Proteome of enlarged versus Torin1 size-constrained human RPE1 cells during six-day palbociclib arrest (rows 1–403 of 1615)

RPE1 cells were held in G1 for six days with the CDK4/6 inhibitor palbociclib, either alone, which lets them grow large, or together with Torin1. Torin1 is an ATP-competitive inhibitor of mTORC1 and mTORC2 that suppresses growth and so keeps the cells small. Differences therefore combine effects of cell size with direct consequences of mTOR inhibition.

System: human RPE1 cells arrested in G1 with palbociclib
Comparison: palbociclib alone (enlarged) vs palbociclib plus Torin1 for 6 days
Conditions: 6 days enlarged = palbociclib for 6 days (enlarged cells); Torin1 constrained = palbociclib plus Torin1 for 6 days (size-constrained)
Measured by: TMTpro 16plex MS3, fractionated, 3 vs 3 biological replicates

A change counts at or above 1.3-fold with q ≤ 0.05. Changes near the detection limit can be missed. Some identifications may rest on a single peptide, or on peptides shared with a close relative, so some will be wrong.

Of 5635 proteins compared, 792 were higher and 823 lower in “6 days enlarged” than in “Torin1 constrained”.

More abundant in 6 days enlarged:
RRM2 Ribonucleoside-diphosphate reductase subunit M2 — 24×
CEP55 Centrosomal protein of 55 kDa — 22×
CDK1 Cyclin-dependent kinase 1 — 14×
TOP2A DNA topoisomerase 2-alpha — 14×
TACC3 Transforming acidic coiled-coil-containing protein 3 — 13×
MKI67 Proliferation marker protein Ki-67 — 12×
ARHGDIB Rho GDP-dissociation inhibitor 2 — 5.2×
CPA4 Carboxypeptidase A4 — 5×
NCAPG Condensin complex subunit 3 — 4.8×
ACTBL2 Beta-actin-like protein 2 — 4.8×
RACGAP1 Rac GTPase-activating protein 1 — 4.7×
ANLN Anillin — 4.5×
UBE2C Ubiquitin-conjugating enzyme E2 C — 4.5×
DPP4 Dipeptidyl peptidase 4 — 4.4×
DAB2 Disabled homolog 2 — 3.6×
TK1 Thymidine kinase, cytosolic — 3.5×
PRPS1 Ribose-phosphate pyrophosphokinase 1 — 3.4×
SERPINB2 Plasminogen activator inhibitor 2 — 3.4×
DHCR24 Delta(24)-sterol reductase — 3.3×
GBP2 Guanylate-binding protein 2 — 3.3×
HMGCS1 Hydroxymethylglutaryl-CoA synthase, cytoplasmic — 3.3×
NES Nestin — 3.3×
SEMA7A Semaphorin-7A — 3.2×
HSPB8 Heat shock protein beta-8 — 3.2×
NCAPD2 Condensin complex subunit 1 — 3.1×
SCD5 Stearoyl-CoA desaturase 5 — 3×
APOBEC3F DNA dC->dU-editing enzyme APOBEC-3F — 3×
ACAT2 Acetyl-CoA acetyltransferase, cytosolic — 3×
ICAM1 Intercellular adhesion molecule 1 — 2.9×
PLAU Urokinase-type plasminogen activator — 2.9×
SH2D4A SH2 domain-containing protein 4A — 2.9×
PALMD Palmdelphin — 2.9×
WNT5B Protein Wnt-5b — 2.8×
PLCB4 1-phosphatidylinositol 4,5-bisphosphate phosphodiesterase beta-4 — 2.8×
AKR1B1 Aldo-keto reductase family 1 member B1 — 2.8×
CDK2 Cyclin-dependent kinase 2 — 2.8×
CKAP2 Cytoskeleton-associated protein 2 — 2.8×
OGFRL1 Opioid growth factor receptor-like protein 1 — 2.8×
MCM6 DNA replication licensing factor MCM6 — 2.7×
MYPN Myopalladin — 2.7×
ATG2B Autophagy-related protein 2 homolog B — 2.7×
CRYAB Alpha-crystallin B chain — 2.7×
CLIC4 Chloride intracellular channel protein 4 — 2.6×
DNM1 Dynamin-1 — 2.6×
THY1 Thy-1 membrane glycoprotein — 2.6×
NRK Nik-related protein kinase — 2.6×
PLOD2 Procollagen-lysine,2-oxoglutarate 5-dioxygenase 2 — 2.6×
CD82 CD82 antigen — 2.6×
IDI1 Isopentenyl-diphosphate Delta-isomerase 1 — 2.6×
BUB1B Mitotic checkpoint serine/threonine-protein kinase BUB1 beta — 2.6×
RRM1 Ribonucleoside-diphosphate reductase large subunit — 2.5×
AKR1B10 Aldo-keto reductase family 1 member B10 — 2.5×
WFS1 Wolframin — 2.5×
MCM5 DNA replication licensing factor MCM5 — 2.5×
ANGPTL4 Angiopoietin-related protein 4 — 2.5×
APOL2 Apolipoprotein L2 — 2.5×
PAPSS2 Bifunctional 3'-phosphoadenosine 5'-phosphosulfate synthase 2 — 2.5×
GLTP Glycolipid transfer protein — 2.5×
MVK Mevalonate kinase — 2.4×
PLIN2 Perilipin-2 — 2.4×
FASN Fatty acid synthase — 2.4×
MAD2L1 Mitotic spindle assembly checkpoint protein MAD2A — 2.4×
DHCR7 7-dehydrocholesterol reductase — 2.4×
ISG15 Ubiquitin-like protein ISG15 — 2.4×
CAVIN2 Caveolae-associated protein 2 — 2.4×
BNIP3 BCL2/adenovirus E1B 19 kDa protein-interacting protein 3 — 2.4×
MCM4 DNA replication licensing factor MCM4 — 2.4×
MCM2 DNA replication licensing factor MCM2 — 2.4×
RHBDD2 Rhomboid domain-containing protein 2 — 2.4×
KPNA2 Importin subunit alpha-1 — 2.4×
CHRDL1 Chordin-like protein 1 — 2.3×
KDELR1 ER lumen protein-retaining receptor 1 — 2.3×
MCM3 DNA replication licensing factor MCM3 — 2.3×
CALCOCO1 Calcium-binding and coiled-coil domain-containing protein 1 — 2.3×
CEMIP2 Cell surface hyaluronidase CEMIP2 — 2.3×
CHMP4C Charged multivesicular body protein 4c — 2.3×
ADI1 Acireductone dioxygenase — 2.3×
CDKN1A Cyclin-dependent kinase inhibitor 1 — 2.3×
HMOX1 Heme oxygenase 1 — 2.3×
HK2 Hexokinase-2 — 2.3×
DIAPH3 Protein diaphanous homolog 3 — 2.2×
GSTM3 Glutathione S-transferase Mu 3 — 2.2×
CAND2 Cullin-associated NEDD8-dissociated protein 2 — 2.2×
ANKRD13A Ankyrin repeat domain-containing protein 13A — 2.2×
PBK Lymphokine-activated killer T-cell-originated protein kinase — 2.2×
SLC31A1 High affinity copper uptake protein 1 — 2.2×
MAN2A1 Alpha-mannosidase 2 — 2.2×
HERC4 Probable E3 ubiquitin-protein ligase HERC4 — 2.2×
TBC1D20 TBC1 domain family member 20 — 2.2×
RIGI Antiviral innate immune response receptor RIG-I — 2.1×
ERG28 Ergosterol biosynthetic protein 28 homolog — 2.1×
CCND1 G1/S-specific cyclin-D1 — 2.1×
AACS Acetoacetyl-CoA synthetase — 2.1×
PCNA Proliferating cell nuclear antigen — 2.1×
FAM111A Serine protease FAM111A — 2.1×
ATP8B1 Phospholipid-transporting ATPase IC — 2.1×
CHML Rab proteins geranylgeranyltransferase component A 2 — 2.1×
TRIP13 Pachytene checkpoint protein 2 homolog — 2.1×
LIG1 DNA ligase 1 — 2.1×
KNTC1 Kinetochore-associated protein 1 — 2.1×
PRPS2 Ribose-phosphate pyrophosphokinase 2 — 2.1×
ADAMTS12 A disintegrin and metalloproteinase with thrombospondin motifs 12 — 2.1×
NCEH1 Neutral cholesterol ester hydrolase 1 — 2.1×
SYAP1 Synapse-associated protein 1 — 2.1×
CALCOCO2 Calcium-binding and coiled-coil domain-containing protein 2 — 2×
STING1 Stimulator of interferon genes protein — 2×
TMED1 Transmembrane emp24 domain-containing protein 1 — 2×
MPP2 MAGUK p55 subfamily member 2 — 2×
ELP6 Elongator complex protein 6 — 2×
MGAT1 Alpha-1,3-mannosyl-glycoprotein 2-beta-N-acetylglucosaminyltransferase — 2×
PGM5 Phosphoglucomutase-like protein 5 — 2×
TUBA4A Tubulin alpha-4A chain — 2×
TACC2 Transforming acidic coiled-coil-containing protein 2 — 2×
MCM7 DNA replication licensing factor MCM7 — 2×
GBP1 Guanylate-binding protein 1 — 2×
NUDT15 Nucleotide triphosphate diphosphatase NUDT15 — 2×
PGM1 Phosphoglucomutase-1 — 2×
MVD Diphosphomevalonate decarboxylase — 2×
UAP1 UDP-N-acetylhexosamine pyrophosphorylase — 2×
ECE1 Endothelin-converting enzyme 1 — 2×
HAUS8 HAUS augmin-like complex subunit 8 — 2×
IGFBP3 Insulin-like growth factor-binding protein 3 — 2×
EBP 3-beta-hydroxysteroid-Delta(8),Delta(7)-isomerase — 2×
CKS2 Cyclin-dependent kinases regulatory subunit 2 — 2×
TPST2 Protein-tyrosine sulfotransferase 2 — 2×
CDCP1 CUB domain-containing protein 1 — 2×
NHERF1 Na(+)/H(+) exchange regulatory cofactor NHE-RF1 — 2×
ADAMTS1 A disintegrin and metalloproteinase with thrombospondin motifs 1 — 1.9×
SLC7A5 Large neutral amino acids transporter small subunit 1 — 1.9×
TPD52L1 Tumor protein D53 — 1.9×
PCYT2 Ethanolamine-phosphate cytidylyltransferase — 1.9×
RPS6KA1 Ribosomal protein S6 kinase alpha-1 — 1.9×
MAP1A Microtubule-associated protein 1A — 1.9×
SHCBP1 SHC SH2 domain-binding protein 1 — 1.9×
CASP3 Caspase-3 — 1.9×
LGMN Legumain — 1.9×
ITIH6 Inter-alpha-trypsin inhibitor heavy chain H6 — 1.9×
LNPK Endoplasmic reticulum junction formation protein lunapark — 1.9×
DNAJB4 DnaJ homolog subfamily B member 4 — 1.9×
ARMC9 LisH domain-containing protein ARMC9 — 1.9×
CLSTN2 Calsyntenin-2 — 1.9×
CAPS Calcyphosin — 1.9×
PNP Purine nucleoside phosphorylase — 1.9×
RDH10 Retinol dehydrogenase 10 — 1.9×
SMC4 Structural maintenance of chromosomes protein 4 — 1.9×
RAB3B Ras-related protein Rab-3B — 1.9×
NDRG3 Protein NDRG3 — 1.9×
CA13 Carbonic anhydrase 13 — 1.9×
LDHA L-lactate dehydrogenase A chain — 1.9×
NSF Vesicle-fusing ATPase — 1.9×
GALNT1 Polypeptide N-acetylgalactosaminyltransferase 1 — 1.9×
PSMB10 Proteasome subunit beta type-10 — 1.9×
CAMKMT Calmodulin-lysine N-methyltransferase — 1.9×
COL4A1 Collagen alpha-1(IV) chain — 1.9×
ADAM12 Disintegrin and metalloproteinase domain-containing protein 12 — 1.8×
SP110 Sp110 nuclear body protein — 1.8×
MBOAT2 Membrane-bound glycerophospholipid O-acyltransferase 2 — 1.8×
GPRC5A Retinoic acid-induced protein 3 — 1.8×
PSME2 Proteasome activator complex subunit 2 — 1.8×
DERL1 Derlin-1 — 1.8×
PGAM1 Phosphoglycerate mutase 1 — 1.8×
ARHGAP29 Rho GTPase-activating protein 29 — 1.8×
OSBPL2 Oxysterol-binding protein-related protein 2 — 1.8×
TJP2 Tight junction protein 2 — 1.8×
TWSG1 Twisted gastrulation protein homolog 1 — 1.8×
TMEM179B Transmembrane protein 179B — 1.8×
KDELR3 ER lumen protein-retaining receptor 3 — 1.8×
SDC2 Syndecan-2 — 1.8×
SORT1 Sortilin — 1.8×
TECR Very-long-chain enoyl-CoA reductase — 1.8×
SMC2 Structural maintenance of chromosomes protein 2 — 1.8×
P3H2 Prolyl 3-hydroxylase 2 — 1.8×
NUP42 Nucleoporin NUP42 — 1.8×
PNMA2 Paraneoplastic antigen Ma2 — 1.8×
VARS2 Valine--tRNA ligase, mitochondrial — 1.8×
AP5B1 AP-5 complex subunit beta-1 — 1.8×
FBXL2 F-box/LRR-repeat protein 2 — 1.8×
ARL6 ADP-ribosylation factor-like protein 6 — 1.8×
ABHD12 Lysophosphatidylserine lipase ABHD12 — 1.8×
MGLL Monoglyceride lipase — 1.8×
MYO5C Unconventional myosin-Vc — 1.8×
ARL6IP1 ADP-ribosylation factor-like protein 6-interacting protein 1 — 1.8×
ME1 NADP-dependent malic enzyme — 1.8×
FLNC Filamin-C — 1.8×
CEP112 Centrosomal protein of 112 kDa — 1.8×
GFPT1 Glutamine--fructose-6-phosphate aminotransferase [isomerizing] 1 — 1.8×
EPS8L2 Epidermal growth factor receptor kinase substrate 8-like protein 2 — 1.8×
ATL3 Atlastin-3 — 1.8×
TGM2 Protein-glutamine gamma-glutamyltransferase 2 — 1.8×
NCAPH Condensin complex subunit 2 — 1.8×
PTPN1 Tyrosine-protein phosphatase non-receptor type 1 — 1.8×
OSTF1 Osteoclast-stimulating factor 1 — 1.7×
SMIM7 Small integral membrane protein 7 — 1.7×
ANKRD1 Ankyrin repeat domain-containing protein 1 — 1.7×
ACAD11 Acyl-CoA dehydrogenase family member 11 — 1.7×
DHFR Dihydrofolate reductase — 1.7×
SHMT1 Serine hydroxymethyltransferase, cytosolic — 1.7×
LPCAT4 Lysophospholipid acyltransferase LPCAT4 — 1.7×
HSPA2 Heat shock-related 70 kDa protein 2 — 1.7×
STOM Stomatin — 1.7×
TUFT1 Tuftelin — 1.7×
DAGLB Diacylglycerol lipase-beta — 1.7×

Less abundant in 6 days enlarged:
H1-10 Histone H1.10 — 4.1×
PDLIM3 PDZ and LIM domain protein 3 — 3.8×
WTAP Pre-mRNA-splicing regulator WTAP — 3.6×
H1-4 Histone H1.4 — 3.5×
H1-5 Histone H1.5 — 3.4×
DYNC2I1 Cytoplasmic dynein 2 intermediate chain 1 — 3.2×
GPNMB Transmembrane glycoprotein NMB — 3×
ABCC3 ATP-binding cassette sub-family C member 3 — 3×
H2AC4 Histone H2A type 1-B/E — 3×
PYROXD2 Pyridine nucleotide-disulfide oxidoreductase domain-containing protein 2 — 2.8×
ZKSCAN1 Zinc finger protein with KRAB and SCAN domains 1 — 2.8×
SHC3 SHC-transforming protein 3 — 2.7×
PTX3 Pentraxin-related protein PTX3 — 2.7×
MMP2 72 kDa type IV collagenase — 2.7×
SUN2 SUN domain-containing protein 2 — 2.7×
PPL Periplakin — 2.7×
IRS2 Insulin receptor substrate 2 — 2.6×
LXN Latexin — 2.6×
FOXG1 Forkhead box protein G1 — 2.6×
H2BC26 Histone H2B type 3-B — 2.6×
PHIP PH-interacting protein — 2.5×
H2BC1 Histone H2B type 1-A — 2.5×
NFIX Nuclear factor 1 X-type — 2.5×
IDS Iduronate 2-sulfatase — 2.5×
SMC3 Structural maintenance of chromosomes protein 3 — 2.4×
H2AX Histone H2AX — 2.4×
OPCML Opioid-binding protein/cell adhesion molecule — 2.4×
COQ7 NADPH-dependent 3-demethoxyubiquinone 3-hydroxylase, mitochondrial — 2.4×
H3-3A Histone H3.3 — 2.4×
H2BC11 Histone H2B type 1-J — 2.3×
IFT140 Intraflagellar transport protein 140 homolog — 2.3×
MIF4GD MIF4G domain-containing protein — 2.3×
HMGA1 High mobility group protein HMG-I/HMG-Y — 2.3×
AMIGO2 Amphoterin-induced protein 2 — 2.3×
SELENOH Selenoprotein H — 2.3×
EDIL3 EGF-like repeat and discoidin I-like domain-containing protein 3 — 2.3×
GLYR1 Cytokine-like nuclear factor N-PAC — 2.2×
IGF1R Insulin-like growth factor 1 receptor — 2.2×
CHCHD5 Coiled-coil-helix-coiled-coil-helix domain-containing protein 5 — 2.2×
COQ5 2-methoxy-6-polyprenyl-1,4-benzoquinol methylase, mitochondrial — 2.2×
THYN1 Thymocyte nuclear protein 1 — 2.2×
COMTD1 Catechol O-methyltransferase domain-containing protein 1 — 2.2×
MME Neprilysin — 2.2×
HMGB2 High mobility group protein B2 — 2.2×
SLC44A2 Choline transporter-like protein 2 — 2.2×
AKAP12 A-kinase anchor protein 12 — 2.2×
PM20D2 Xaa-Arg dipeptidase — 2.2×
CCN2 CCN family member 2 — 2.2×
MAZ Myc-associated zinc finger protein — 2.2×
CHD3 Chromodomain-helicase-DNA-binding protein 3 — 2.2×
NBEA Neurobeachin — 2.2×
H1-2 Histone H1.2 — 2.1×
H3-7 Histone H3-7 — 2.1×
BRD3 Bromodomain-containing protein 3 — 2.1×
ANGEL2 Protein angel homolog 2 — 2.1×
HDGFL3 Hepatoma-derived growth factor-related protein 3 — 2.1×
ZNF512 Zinc finger protein 512 — 2.1×
DARS2 Aspartate--tRNA ligase, mitochondrial — 2.1×
SVIL Supervillin — 2.1×
LIMD2 LIM domain-containing protein 2 — 2.1×
SLC7A11 Cystine/glutamate transporter — 2.1×
ZBTB38 Zinc finger and BTB domain-containing protein 38 — 2.1×
ATPAF1 ATP synthase mitochondrial F1 complex assembly factor 1 — 2.1×
SPEN Msx2-interacting protein — 2×
NRP1 Neuropilin-1 — 2×
CMTM3 CKLF-like MARVEL transmembrane domain-containing protein 3 — 2×
PLAUR Urokinase plasminogen activator surface receptor — 2×
LMNB1 Lamin-B1 — 2×
HPS5 BLOC-2 complex member HPS5 — 2×
PIBF1 Progesterone-induced-blocking factor 1 — 2×
HMGB3 High mobility group protein B3 — 2×
MT1E Metallothionein-1E — 2×
HMGN4 High mobility group nucleosome-binding domain-containing protein 4 — 2×
CDK2AP1 Cyclin-dependent kinase 2-associated protein 1 — 2×
NAB2 NGFI-A-binding protein 2 — 2×
PAWR PRKC apoptosis WT1 regulator protein — 2×
KANK2 KN motif and ankyrin repeat domain-containing protein 2 — 2×
CRIPT Cysteine-rich PDZ-binding protein — 2×
PUM2 Pumilio homolog 2 — 2×
GPX1 Glutathione peroxidase 1 — 2×
BCAM Basal cell adhesion molecule — 2×
HMGA2 High mobility group protein HMGI-C — 1.9×
TCOF1 Treacle protein — 1.9×
CD55 Complement decay-accelerating factor — 1.9×
ALDH6A1 Methylmalonate-semialdehyde/malonate-semialdehyde dehydrogenase [acylating], mitochondrial — 1.9×
TRMT1L tRNA (guanine(27)-N(2))-dimethyltransferase — 1.9×
PDLIM5 PDZ and LIM domain protein 5 — 1.9×
UHRF2 E3 ubiquitin-protein ligase UHRF2 — 1.9×
SRSF4 Serine/arginine-rich splicing factor 4 — 1.9×
LTBP1 Latent-transforming growth factor beta-binding protein 1 — 1.9×
MCM3AP Germinal-center associated nuclear protein — 1.9×
SLC38A2 Sodium-coupled neutral amino acid symporter 2 — 1.9×
H4C1 Histone H4 — 1.9×
C5orf24 UPF0461 protein C5orf24 — 1.9×
ITGB5 Integrin beta-5 — 1.9×
ARPIN Arpin — 1.9×
CEP170 Centrosomal protein of 170 kDa — 1.9×
TIMM17B Mitochondrial import inner membrane translocase subunit Tim17-B — 1.9×
RCOR3 REST corepressor 3 — 1.8×
H2AZ1 Histone H2A.Z — 1.8×
BACH1 Transcription regulator protein BACH1 — 1.8×
CGGBP1 CGG triplet repeat-binding protein 1 — 1.8×
ARL8A ADP-ribosylation factor-like protein 8A — 1.8×
SFXN4 Sideroflexin-4 — 1.8×
ITGA2 Integrin alpha-2 — 1.8×
DYNC2H1 Cytoplasmic dynein 2 heavy chain 1 — 1.8×
NGDN Neuroguidin — 1.8×
FKBP7 Peptidyl-prolyl cis-trans isomerase FKBP7 — 1.8×
CDKN2A Cyclin-dependent kinase inhibitor 2A — 1.8×
B4GAT1 Beta-1,4-glucuronyltransferase 1 — 1.8×
C19orf53 Leydig cell tumor 10 kDa protein homolog — 1.8×
GNG2 Guanine nucleotide-binding protein G(I)/G(S)/G(O) subunit gamma-2 — 1.8×
RUFY3 Protein RUFY3 — 1.8×
FBLL1 RNA 2'-O-methyltransferase FBLL1 — 1.8×
NR3C1 Glucocorticoid receptor — 1.8×
RNASEH2B Ribonuclease H2 subunit B — 1.8×
PTGIS Prostacyclin synthase — 1.8×
ITGAV Integrin alpha-V — 1.8×
IARS2 Isoleucine--tRNA ligase, mitochondrial — 1.8×
TRIO Triple functional domain protein — 1.8×
EAPP E2F-associated phosphoprotein — 1.8×
LPCAT2 Lysophosphatidylcholine acyltransferase 2 — 1.8×
FOSL2 Fos-related antigen 2 — 1.8×
NRAS GTPase NRas — 1.8×
PWWP2A PWWP domain-containing protein 2A — 1.8×
SERF2 Small EDRK-rich factor 2 — 1.8×
FOXS1 Forkhead box protein S1 — 1.8×
GAR1 H/ACA ribonucleoprotein complex subunit 1 — 1.8×
NIPSNAP2 Protein NipSnap homolog 2 — 1.8×
MIDEAS Mitotic deacetylase-associated SANT domain protein — 1.8×
BPHL Serine hydrolase BPHL — 1.8×
MTIF3 Translation initiation factor IF-3, mitochondrial — 1.8×
STK33 Serine/threonine-protein kinase 33 — 1.7×
HMGN2 Non-histone chromosomal protein HMG-17 — 1.7×
NUBPL Iron-sulfur cluster transfer protein NUBPL — 1.7×
DNAJC19 Mitochondrial import inner membrane translocase subunit TIM14 — 1.7×
UBTF Nucleolar transcription factor 1 — 1.7×
C8orf82 UPF0598 protein C8orf82 — 1.7×
TFAM Transcription factor A, mitochondrial — 1.7×
NARS2 Asparaginyl-tRNA synthetase — 1.7×
ZNF668 Zinc finger protein 668 — 1.7×
SLC2A1 Solute carrier family 2, facilitated glucose transporter member 1 — 1.7×
PIAS3 E3 SUMO-protein ligase PIAS3 — 1.7×
RPTOR Regulatory-associated protein of mTOR — 1.7×
TMA16 Translation machinery-associated protein 16 — 1.7×
PBRM1 Protein polybromo-1 — 1.7×
RABL2A Rab-like protein 2A — 1.7×
FAT4 Protocadherin Fat 4 — 1.7×
MTIF2 Translation initiation factor IF-2, mitochondrial — 1.7×
PPP1R9B Neurabin-2 — 1.7×
ANO6 Anoctamin-6 — 1.7×
CCDC12 Coiled-coil domain-containing protein 12 — 1.7×
CTSL Procathepsin L — 1.7×
YRDC Threonylcarbamoyl-AMP synthase — 1.7×
CACNA2D1 Voltage-dependent calcium channel subunit alpha-2/delta-1 — 1.7×
TGFB1I1 Transforming growth factor beta-1-induced transcript 1 protein — 1.7×
MDN1 Midasin — 1.7×
YBX3 Y-box-binding protein 3 — 1.7×
DVL2 Segment polarity protein dishevelled homolog DVL-2 — 1.7×
BRD1 Bromodomain-containing protein 1 — 1.7×
TCEAL4 Transcription elongation factor A protein-like 4 — 1.7×
LIG3 DNA ligase 3 — 1.7×
PTGR3 Prostaglandin reductase 3 — 1.7×
CDK17 Cyclin-dependent kinase 17 — 1.7×
BCL9L B-cell CLL/lymphoma 9-like protein — 1.7×
MECR Enoyl-[acyl-carrier-protein] reductase, mitochondrial — 1.7×
PCCA Propionyl-CoA carboxylase alpha chain, mitochondrial — 1.7×
MGST3 Glutathione S-transferase 3, mitochondrial — 1.7×
CIRBP Cold-inducible RNA-binding protein — 1.7×
GCOM2 — 1.7×
SDC4 Syndecan-4 — 1.7×
TRMT5 tRNA (guanine(37)-N(1))-methyltransferase — 1.7×
NOP10 H/ACA ribonucleoprotein complex subunit 3 — 1.7×
POLR2M DNA-directed RNA polymerase II subunit GRINL1A — 1.7×
CENPV Centromere protein V — 1.7×
BAZ1B Tyrosine-protein kinase BAZ1B — 1.7×
SMAP Small acidic protein — 1.7×
MANBA Beta-mannosidase — 1.7×
MAX Protein max — 1.7×
TIMM9 Mitochondrial import inner membrane translocase subunit Tim9 — 1.7×
CFDP1 Craniofacial development protein 1 — 1.7×
MORF4L1 Mortality factor 4-like protein 1 — 1.7×
MTFR1L Mitochondrial fission regulator 1-like — 1.7×
MT1X Metallothionein-1X — 1.6×
APEX1 DNA repair nuclease/redox regulator APEX1 — 1.6×
GATB Glutamyl-tRNA(Gln) amidotransferase subunit B, mitochondrial — 1.6×
UTP25 U3 small nucleolar RNA-associated protein 25 homolog — 1.6×
IGF2BP2 Insulin-like growth factor 2 mRNA-binding protein 2 — 1.6×
LTBP3 Latent-transforming growth factor beta-binding protein 3 — 1.6×
URB1 Nucleolar pre-ribosomal-associated protein 1 — 1.6×
ZNF787 Zinc finger protein 787 — 1.6×
CMTM4 CKLF-like MARVEL transmembrane domain-containing protein 4 — 1.6×
USP22 Ubiquitin carboxyl-terminal hydrolase 22 — 1.6×
NOL8 Nucleolar protein 8 — 1.6×
TIMM29 Mitochondrial import inner membrane translocase subunit Tim29 — 1.6×
TMOD2 Tropomodulin-2 — 1.6×
NSUN5P2 Putative methyltransferase NSUN5C — 1.6×
BCL7C B-cell CLL/lymphoma 7 protein family member C — 1.6×
BLVRB Flavin reductase (NADPH) — 1.6×
PCK2 Phosphoenolpyruvate carboxykinase [GTP], mitochondrial — 1.6×
FRMD4A FERM domain-containing protein 4A — 1.6×

Proliferation and E2F-target proteins such as RRM2, CEP55, CDK1, TOP2A, MKI67 and TK1 are much higher without Torin1. Sterol-synthesis enzymes HMGCS1, DHCR24 and ACAT2 are also higher without Torin1, which fits mTORC1-dependent SREBP activity. Linker and core histones are lower in the enlarged cells, consistent with chromatin being diluted in a larger cell volume.